**Cecal metabolites in mice colonized with a five-member defined gut community versus germ-free mice**

Germ-free adult male Swiss Webster mice were colonized with a mixture of five human gut bacteria: Bacteroides thetaiotaomicron, Collinsella aerofaciens, Eubacterium rectale, Parabacteroides distasonis and Edwardsiella tarda. After four weeks their cecal contents were compared with those of germ-free mice kept on the same chow. Compounds were measured by hydrophilic-interaction LC-MS in positive mode and matched to a library of authentic standards.

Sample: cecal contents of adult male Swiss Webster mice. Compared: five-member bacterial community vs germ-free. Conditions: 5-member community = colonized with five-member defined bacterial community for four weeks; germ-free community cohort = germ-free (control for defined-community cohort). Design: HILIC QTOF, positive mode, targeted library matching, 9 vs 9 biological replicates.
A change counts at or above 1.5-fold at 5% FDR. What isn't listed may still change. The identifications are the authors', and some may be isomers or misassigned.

Of 72 compounds tested, 18 were higher and 19 lower in “5-member community” than in “germ-free community cohort”.

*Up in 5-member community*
molecule	fold_change
Putrescine	300-fold
Cadaverine	180-fold
N-Acetylputrescine	140-fold
N-Methyl-aspartic acid	24-fold
Adenine	6.9-fold
Citrulline	6.8-fold
Agmatine	6.4-fold
Ursocholic acid	5.1-fold
Taurine	4-fold
Histamine	3.3-fold
Melatonin	3.2-fold
Corticosterone or Reichstein's substance S	3.1-fold
Lithocholic acid	2.5-fold
Choline	2.3-fold
Acetylcholine	2.2-fold
Methionine	1.8-fold
Glutamic acid	1.7-fold
Carnosine	1.6-fold

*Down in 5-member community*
compound	fold_change
Raffinose	200-fold
Acetylcarnitine	60-fold
Asparagine	42-fold
Aspartyl-phenylalanine	39-fold
5-Methylcytosine	14-fold
Glucosamine	8.1-fold
Threonine	6.5-fold
1-Aminocyclopropane-1-carboxylic acid	5.7-fold
Nicotinamide	5.1-fold
Thiamine	3.1-fold
Deoxycytidine	2.6-fold
Glutamine	2.5-fold
Ornithine	2.5-fold
Heptanoic acid	2.2-fold
Serine	2.2-fold
Cytosine	2.1-fold
Arginine	2-fold
Tryptophan	1.6-fold
Histidine	1.6-fold

Polyamines made by bacteria rise most: putrescine, cadaverine and N-acetylputrescine increase by more than a hundredfold, and agmatine also goes up. Raffinose, a dietary oligosaccharide that mammals cannot digest but gut bacteria ferment, falls about 200-fold. The bile acids ursocholic acid and lithocholic acid increase, in line with bacterial bile acid modification.